Proteome of NDUFA8 knockout versus wild-type human HEK293T cells

NDUFA8 is an accessory subunit of mitochondrial complex I, sitting in the membrane arm on the intermembrane-space side. HEK293T cells lacking NDUFA8 were made with CRISPR-Cas9 and compared with the parental line.

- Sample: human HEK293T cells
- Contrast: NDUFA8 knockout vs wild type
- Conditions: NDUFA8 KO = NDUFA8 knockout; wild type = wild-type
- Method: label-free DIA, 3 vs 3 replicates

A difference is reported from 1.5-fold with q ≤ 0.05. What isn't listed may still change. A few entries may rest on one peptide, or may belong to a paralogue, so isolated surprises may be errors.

Of 6125 proteins tested, 137 were higher and 141 lower in “NDUFA8 KO” than in “wild type”.

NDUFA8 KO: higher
- PCK2 [Q16822] | 6x, 3/3 agree
- SELENOH [Q8IZQ5] | 3.9x, 3/3 agree
- ANXA1 [P04083] | 3.8x, 3/3 agree
- SMIM7 [Q9BQ49] | 2.7x, 2/2 agree
- MRC2 [Q9UBG0] | 2.6x, 3/3 agree
- CTH [P32929] | 2.6x, 3/3 agree
- CDC42EP1 [Q00587] | 2.6x, 3/3 agree
- ENOSF1 [Q7L5Y1] | 2.5x, 3/3 agree
- SELENOF [O60613] | 2.5x, 3/3 agree
- TLCD1 [Q96CP7] | 2.4x, 3/3 agree
- HSPB1 [P04792] | 2.4x, 3/3 agree
- JUN [P05412] | 2.4x, 3/3 agree
- PXDN [Q92626] | 2.3x, 3/3 agree
- SLC1A4 [P43007] | 2.3x, 3/3 agree
- SDSL [Q96GA7] | 2.3x, 3/3 agree
- ALDH1L2 [Q3SY69] | 2.3x, 3/3 agree
- TMBIM6 [P55061] | 2.3x, 3/3 agree
- CRIP2 [P52943] | 2.2x, 3/3 agree
- IVNS1ABP [Q9Y6Y0] | 2.2x, 3/3 agree
- ITGA4 [P13612] | 2.2x, 3/3 agree
- ASNS [P08243] | 2.2x, 3/3 agree
- PSPH [P78330] | 2.2x, 3/3 agree
- LGALS1 [P09382] | 2.2x, 3/3 agree
- KAT5 [Q92993] | 2.1x, 2/2 agree
- GPX1 [P07203] | 2.1x, 3/3 agree
- MOXD1 [Q6UVY6] | 2.1x, 3/3 agree
- TMEM177 [Q53S58] | 2.1x, 3/3 agree
- ALAS1 [P13196] | 2.1x, 3/3 agree
- DOCK6 [Q96HP0] | 2.1x, 3/3 agree
- GPT2 [Q8TD30] | 2.1x, 3/3 agree
- MDP1 [Q86V88] | 2.1x, 3/3 agree
- DDAH2 [O95865] | 2.1x, 3/3 agree
- ACSF2 [Q96CM8] | 2x, 3/3 agree
- FLNC [Q14315] | 2x, 3/3 agree
- PSAT1 [Q9Y617] | 2x, 3/3 agree
- GOLM1 [Q8NBJ4] | 2x, 3/3 agree
- ARG2 [P78540] | 2x, 3/3 agree
- MARF1 [Q9Y4F3] | 2x, 2/2 agree
- ATF2 [P15336] | 1.9x, 3/3 agree
- ACADVL [P49748] | 1.9x, 3/3 agree
- PFKP [Q01813] | 1.9x, 3/3 agree
- TMEM63A [O94886] | 1.9x, 3/3 agree
- CASP10 [Q92851] | 1.9x, 3/3 agree
- PNKP [Q96T60] | 1.9x, 3/3 agree
- RHOB [P62745] | 1.9x, 3/3 agree
- LHPP [Q9H008] | 1.9x, 3/3 agree
- NES [P48681] | 1.9x, 3/3 agree
- SH3BP4 [Q9P0V3] | 1.9x, 3/3 agree
- TRPT1 [Q86TN4] | 1.9x, 3/3 agree
- STK25 [O00506] | 1.9x, 3/3 agree
- TIGD1 [Q96MW7] | 1.8x, 3/3 agree
- GOLIM4 [O00461] | 1.8x, 3/3 agree
- KHDRBS3 [O75525] | 1.8x, 3/3 agree
- PNISR [Q8TF01] | 1.8x, 2/2 agree
- SHMT2 [P34897] | 1.8x, 3/3 agree
- ABAT [P80404] | 1.8x, 3/3 agree
- GPX4 [P36969] | 1.8x, 3/3 agree
- PYCR1 [P32322] | 1.8x, 3/3 agree
- ZFYVE1 [Q9HBF4] | 1.8x, 2/2 agree
- ASL [P04424] | 1.8x, 3/3 agree
- WWP2 [O00308] | 1.8x, 3/3 agree
- GLDC [P23378] | 1.8x, 3/3 agree
- MGAT5 [Q09328] | 1.8x, 3/3 agree
- TPST1 [O60507] | 1.7x, 2/2 agree
- BCAT1 [P54687] | 1.7x, 3/3 agree
- CNRIP1 [Q96F85] | 1.7x, 3/3 agree
- ASMTL [O95671] | 1.7x, 3/3 agree
- FSCN1 [Q16658] | 1.7x, 3/3 agree
- CHCHD2 [Q9Y6H1] | 1.7x, 3/3 agree
- S100A10 [P60903] | 1.7x, 3/3 agree
- MFSD10 [Q14728] | 1.7x, 3/3 agree
- ITGA5 [P08648] | 1.7x, 3/3 agree
- RAB28 [P51157] | 1.7x, 3/3 agree
- SUN2 [Q9UH99] | 1.7x, 3/3 agree
- ASAH1 [Q13510] | 1.7x, 3/3 agree
- SLC7A5 [Q01650] | 1.7x, 3/3 agree
- SLC25A40 [Q8TBP6] | 1.7x, 3/3 agree
- GMIP [Q9P107] | 1.7x, 3/3 agree
- MTHFD2 [P13995] | 1.7x, 3/3 agree
- PPP1R14C [Q8TAE6] | 1.7x, 3/3 agree
- CETN3 [O15182] | 1.7x, 3/3 agree
- ZDHHC5 [Q9C0B5] | 1.7x, 3/3 agree
- HMGCL [P35914] | 1.6x, 3/3 agree
- SPIN2A/SPIN2B [Q99865] | 1.6x, 3/3 agree
- ARSA [P15289] | 1.6x, 3/3 agree
- NDRG1 [Q92597] | 1.6x, 3/3 agree
- ZZZ3 [Q8IYH5] | 1.6x, 3/3 agree
- GLT8D1 [Q68CQ7] | 1.6x, 3/3 agree
- RFXAP [O00287] | 1.6x, 3/3 agree
- DMAC1 [Q96GE9] | 1.6x, 3/3 agree
- PLSCR3 [Q9NRY6] | 1.6x, 3/3 agree
- DDHD1 [Q8NEL9] | 1.6x, 3/3 agree
- OPTN [Q96CV9] | 1.6x, 3/3 agree
- PKP2 [Q99959] | 1.6x, 3/3 agree
- SIPA1 [Q96FS4] | 1.6x, 3/3 agree
- CDYL [Q9Y232] | 1.6x, 3/3 agree
- DHRS13 [Q6UX07] | 1.6x, 3/3 agree
- SLC3A2 [P08195] | 1.6x, 3/3 agree
- PDLIM3 [Q53GG5] | 1.6x, 3/3 agree
- PPIC [P45877] | 1.6x, 3/3 agree
- SIRT5 [Q9NXA8] | 1.6x, 3/3 agree
- TRIP6 [Q15654] | 1.6x, 3/3 agree
- CDK16 [Q00536] | 1.6x, 3/3 agree
- SGO1 [Q5FBB7] | 1.6x, 3/3 agree
- FSTL1 [Q12841] | 1.6x, 3/3 agree
- G6PC3 [Q9BUM1] | 1.6x, 2/2 agree
- YIPF4 [Q9BSR8] | 1.6x, 3/3 agree
- GTPBP2 [Q9BX10] | 1.6x, 3/3 agree
- GM2A [P17900] | 1.6x, 3/3 agree
- KIF1A [Q12756] | 1.6x, 3/3 agree
- SESN2 [P58004] | 1.6x, 3/3 agree
- TMEM11 [P17152] | 1.5x, 3/3 agree
- PTER [Q96BW5] | 1.5x, 3/3 agree
- HARS2 [P49590] | 1.5x, 3/3 agree
- TIMM10 [P62072] | 1.5x, 3/3 agree
- YARS1 [P54577] | 1.5x, 3/3 agree
- FBXL20 [Q96IG2] | 1.5x, 3/3 agree
- HMOX1 [P09601] | 1.5x, 3/3 agree
- CRAT [P43155] | 1.5x, 2/2 agree
- LRP1 [Q07954] | 1.5x, 3/3 agree
- CMTM3 [Q96MX0] | 1.5x, 3/3 agree
- GLG1 [Q92896] | 1.5x, 3/3 agree
- GPSM1 [Q86YR5] | 1.5x, 3/3 agree
- EML2 [O95834] | 1.5x, 3/3 agree
- POP5 [Q969H6] | 1.5x, 3/3 agree
- RNF146 [Q9NTX7] | 1.5x, 3/3 agree
- GSTA4 [O15217] | 1.5x, 2/2 agree
- BET1 [O15155] | 1.5x, 3/3 agree
- ABHD14B [Q96IU4] | 1.5x, 3/3 agree
- LARP6 [Q9BRS8] | 1.5x, 3/3 agree
- MACROD1 [Q9BQ69] | 1.5x, 3/3 agree
- ACAD11 [Q709F0] | 1.5x, 3/3 agree
- SRR [Q9GZT4] | 1.5x, 3/3 agree
- SH3BGRL2 [Q9UJC5] | 1.5x, 3/3 agree
- ABHD6 [Q9BV23] | 1.5x, 2/2 agree
- NRM [Q8IXM6] | 1.5x, 3/3 agree
- SH3KBP1 [Q96B97] | 1.5x, 3/3 agree

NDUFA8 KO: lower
- NDUFA8 [P51970] | 7.4x, 3/3 agree
- ATP13A2 [Q9NQ11] | 5.7x, 2/2 agree
- LZTS2 [Q9BRK4] | 4.9x, 2/2 agree
- SESTD1 [Q86VW0] | 4.2x, 2/2 agree
- NDUFS6 [O75380] | 4.2x, 3/3 agree
- NCOA6 [Q14686] | 4.2x, 2/2 agree
- MYD88 [Q99836] | 4x, 2/2 agree
- GJA1 [P17302] | 4x, 3/3 agree
- ZNF689 [Q96CS4] | 4x, 2/2 agree
- NDUFC2 [O95298] | 3.9x, 2/2 agree
- NDUFA9 [Q16795] | 3.9x, 3/3 agree
- TMEM131 [Q92545] | 3.8x, 2/2 agree
- VEZT [Q9HBM0] | 3.5x, 2/2 agree
- NDUFV1 [P49821] | 3.4x, 3/3 agree
- EPHA7 [Q15375] | 3.3x, 2/2 agree
- SMARCA2 [P51531] | 3.3x, 2/2 agree
- NDUFS1 [P28331] | 3.2x, 3/3 agree
- NDUFV2 [P19404] | 3.1x, 3/3 agree
- RBIS [Q8N0T1] | 2.8x, 3/3 agree
- GPR107 [Q5VW38] | 2.8x, 3/3 agree
- TCEAL4 [Q96EI5] | 2.8x, 3/3 agree
- NDUFB8 [O95169] | 2.7x, 3/3 agree
- CMTR2 [Q8IYT2] | 2.7x, 3/3 agree
- NDFIP1 [Q9BT67] | 2.7x, 3/3 agree
- DPY19L3 [Q6ZPD9] | 2.7x, 2/2 agree
- OFD1 [O75665] | 2.7x, 2/2 agree
- NDUFV3 [P56181] | 2.7x, 2/2 agree
- ETV3 [P41162] | 2.6x, 2/2 agree
- NDUFA10 [O95299] | 2.6x, 3/3 agree
- MAML1 [Q92585] | 2.6x, 2/2 agree
- KLHL42 [Q9P2K6] | 2.5x, 2/2 agree
- RLF [Q13129] | 2.5x, 2/2 agree
- KGD4 [P82909] | 2.5x, 3/3 agree
- PIN4 [Q9Y237] | 2.5x, 3/3 agree
- NADSYN1 [Q6IA69] | 2.4x, 3/3 agree
- HNRNPH2 [P55795] | 2.4x, 3/3 agree
- ARMC5 [Q96C12] | 2.3x, 3/3 agree
- MEA1 [Q16626] | 2.3x, 3/3 agree
- TSR2 [Q969E8] | 2.3x, 3/3 agree
- NDUFB9 [Q9Y6M9] | 2.3x, 3/3 agree
- ZHX2 [Q9Y6X8] | 2.3x, 2/2 agree
- SETX [Q7Z333] | 2.3x, 3/3 agree
- MCM8 [Q9UJA3] | 2.2x, 2/2 agree
- NDUFA2 [O43678] | 2.2x, 3/3 agree
- RBM3 [P98179] | 2.2x, 3/3 agree
- NDUFA11 [Q86Y39] | 2.2x, 3/3 agree
- KLHL41 [O60662] | 2.1x, 3/3 agree
- SLC1A3 [P43003] | 2.1x, 3/3 agree
- IREB2 [P48200] | 2.1x, 3/3 agree
- RAP2C [Q9Y3L5] | 2.1x, 3/3 agree
- ARHGEF10 [O15013] | 2x, 3/3 agree
- NEO1 [Q92859] | 2x, 2/2 agree
- ARB2A [Q8WUF8] | 2x, 3/3 agree
- TSPAN6 [O43657] | 2x, 3/3 agree
- GORASP1 [Q9BQQ3] | 2x, 2/2 agree
- SLC2A10 [O95528] | 2x, 2/2 agree
- DLG3 [Q92796] | 2x, 3/3 agree
- MT-ND5 [P03915] | 2x, 3/3 agree
- MMACHC [Q9Y4U1] | 1.9x, 3/3 agree
- LPIN3 [Q9BQK8] | 1.9x, 2/2 agree
- ERCC6L [Q2NKX8] | 1.9x, 3/3 agree
- DOP1A [Q5JWR5] | 1.9x, 2/2 agree
- ANKRD40 [Q6AI12] | 1.9x, 2/2 agree
- MAGI1 [Q96QZ7] | 1.9x, 2/2 agree
- ANAPC15 [P60006] | 1.9x, 2/2 agree
- MRFAP1 [Q9Y605] | 1.9x, 3/3 agree
- GPATCH2 [Q9NW75] | 1.9x, 2/2 agree
- MORF4L2 [Q15014] | 1.9x, 3/3 agree
- SNX12 [Q9UMY4] | 1.8x, 3/3 agree
- IGBP1 [P78318] | 1.8x, 3/3 agree
- MSN [P26038] | 1.8x, 3/3 agree
- HMGCS1 [Q01581] | 1.8x, 3/3 agree
- NDUFS8 [O00217] | 1.8x, 3/3 agree
- BRF1 [Q92994] | 1.8x, 2/2 agree
- TMLHE [Q9NVH6] | 1.8x, 3/3 agree
- METAP2 [P50579] | 1.8x, 3/3 agree
- CDCA7 [Q9BWT1] | 1.8x, 2/2 agree
- TAF3 [Q5VWG9] | 1.8x, 2/2 agree
- HMGN5 [P82970] | 1.7x, 3/3 agree
- DLD [P09622] | 1.7x, 3/3 agree
- ZNF771 [Q7L3S4] | 1.7x, 3/3 agree
- PCDH7 [O60245] | 1.7x, 2/2 agree
- PRR3 [P79522] | 1.7x, 3/3 agree
- STIMATE [Q86TL2] | 1.7x, 3/3 agree
- GPAM [Q9HCL2] | 1.7x, 3/3 agree
- RIOK2 [Q9BVS4] | 1.7x, 3/3 agree
- NDUFA6 [P56556] | 1.7x, 3/3 agree
- UBL5 [Q9BZL1] | 1.7x, 3/3 agree
- NDUFS2 [O75306] | 1.7x, 3/3 agree
- AMOT [Q4VCS5] | 1.7x, 3/3 agree
- PBDC1 [Q9BVG4] | 1.7x, 3/3 agree
- SNX8 [Q9Y5X2] | 1.7x, 3/3 agree
- MIS12 [Q9H081] | 1.7x, 3/3 agree
- BCAP31 [P51572] | 1.7x, 3/3 agree
- TXNDC15 [Q96J42] | 1.7x, 2/2 agree
- NONO [Q15233] | 1.7x, 3/3 agree
- ARMCX3 [Q9UH62] | 1.7x, 3/3 agree
- NSDHL [Q15738] | 1.6x, 3/3 agree
- RP9 [Q8TA86] | 1.6x, 2/2 agree
- MCTS1 [Q9ULC4] | 1.6x, 3/3 agree
- TIMM17A [Q99595] | 1.6x, 3/3 agree
- MAP7D3 [Q8IWC1] | 1.6x, 3/3 agree
- SCD [O00767] | 1.6x, 3/3 agree
- ABCB7 [O75027] | 1.6x, 3/3 agree
- ATRX [P46100] | 1.6x, 3/3 agree
- TCAF1 [Q9Y4C2] | 1.6x, 3/3 agree
- NDUFS3 [O75489] | 1.6x, 3/3 agree
- NDUFAF2 [Q8N183] | 1.6x, 3/3 agree
- ALG9 [Q9H6U8] | 1.6x, 3/3 agree
- TCTN3 [Q6NUS6] | 1.6x, 3/3 agree
- PGK1 [P00558] | 1.6x, 3/3 agree
- ZMYM3 [Q14202] | 1.6x, 3/3 agree
- GTPBP6 [O43824] | 1.6x, 3/3 agree
- KIF4A [O95239] | 1.6x, 3/3 agree
- CDK8 [P49336] | 1.6x, 3/3 agree
- ABCF2 [Q9UG63] | 1.6x, 3/3 agree
- FAM133B [Q5BKY9] | 1.6x, 3/3 agree
- ALG11 [Q2TAA5] | 1.6x, 3/3 agree
- RPS21 [P63220] | 1.6x, 3/3 agree
- LRCH2 [Q5VUJ6] | 1.6x, 3/3 agree
- PSMD10 [O75832] | 1.5x, 3/3 agree
- TTC12 [Q9H892] | 1.5x, 3/3 agree
- NDUFA5 [Q16718] | 1.5x, 3/3 agree
- ELOVL5 [Q9NYP7] | 1.5x, 3/3 agree
- URGCP [Q8TCY9] | 1.5x, 3/3 agree
- NDUFAB1 [O14561] | 1.5x, 3/3 agree
- STEEP1 [Q9H5V9] | 1.5x, 3/3 agree
- METTL26 [Q96S19] | 1.5x, 3/3 agree
- NKAP [Q8N5F7] | 1.5x, 3/3 agree
- ASB3 [Q9Y575] | 1.5x, 3/3 agree
- TSPAN3 [O60637] | 1.5x, 3/3 agree
- POLA1 [P09884] | 1.5x, 3/3 agree
- ATP6AP2 [O75787] | 1.5x, 3/3 agree
- ZBTB33 [Q86T24] | 1.5x, 3/3 agree
- HTATSF1 [O43719] | 1.5x, 3/3 agree
- XPO4 [Q9C0E2] | 1.5x, 3/3 agree
- GPRASP2 [Q96D09] | 1.5x, 3/3 agree
- MGARP [Q8TDB4] | 1.5x, 2/2 agree
- TST [Q16762] | 1.5x, 3/3 agree
- SDC2 [P34741] | 1.5x, 2/2 agree
- MT-ND4 [P03905] | 1.5x, 3/3 agree

Besides NDUFA8 itself, subunits of the NADH-oxidising N module (NDUFV1, NDUFV2, NDUFV3, NDUFS1, NDUFS6) and of the Q module and proximal arm (NDUFA9, NDUFA10, NDUFC2) are reduced. The increases include PCK2, ASNS, PSPH, CTH and ALDH1L2, a signature of the amino-acid stress response that commonly accompanies respiratory chain defects.